== orf19.13050 – Transcription initiation factor IIF subunit alpha, Candida albicans ==

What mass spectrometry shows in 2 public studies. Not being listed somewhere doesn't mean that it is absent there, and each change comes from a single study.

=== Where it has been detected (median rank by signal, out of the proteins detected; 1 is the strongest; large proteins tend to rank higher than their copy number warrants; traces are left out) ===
- cultured cells [#1600 of 3300 (1 study)]
- bone marrow-derived macrophages (Mus musculus with Candida albicans) [#4600 of 9300 (1 study)]

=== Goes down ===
- Lee medium vs YNB minimal medium — Candida albicans SC5314 cells — 3.2× (n=4)